== PF3D7_1019000 Eukaryotic translation initiation factor subunit eIF2A, putative, Plasmodium falciparum ==

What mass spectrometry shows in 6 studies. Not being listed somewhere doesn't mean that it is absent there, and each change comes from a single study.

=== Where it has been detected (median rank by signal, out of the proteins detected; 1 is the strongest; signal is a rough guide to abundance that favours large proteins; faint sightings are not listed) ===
cultured cells  rank 760 of 3800 (2 studies, 530 to 990)
gametocytes  rank 1300 of 4300 (1 study)
cultured cells (Plasmodium falciparum with Homo sapiens)  rank 1000 of 2500 (1 study)
asexual blood stage (Plasmodium falciparum with Homo sapiens)  rank 1700 of 5900 (1 study)

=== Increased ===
GID2 knockout vs wild type — Plasmodium falciparum parasites in cultured human red blood cells, whole cell lysate — 1.6× (n=5)

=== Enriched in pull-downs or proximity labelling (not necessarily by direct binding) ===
PhIL1-BirA-GFP with biotin vs wild-type 3D7 with biotin — streptavidin pull-downs from Plasmodium falciparum PfPhIL1-BirA-GFP blood-stage parasites vs streptavidin pull-downs from Plasmodium falciparum 3D7 blood-stage parasites — 5.3× (n=2)
PhIL1-BirA-GFP with biotin vs wild-type 3D7 with biotin — streptavidin pull-downs from Plasmodium falciparum PfPhIL1-BirA-GFP blood-stage parasites, biotinylated peptide eluate vs streptavidin pull-downs from Plasmodium falciparum 3D7 blood-stage parasites, biotinylated peptide eluate — 15× (n=2)
SPM3-BirA*-GFP pull-down vs parental control pull-down — streptavidin pull-downs from Plasmodium falciparum 3D7-iGP stage III gametocytes grown in human erythrocytes — 2.2× (n=3)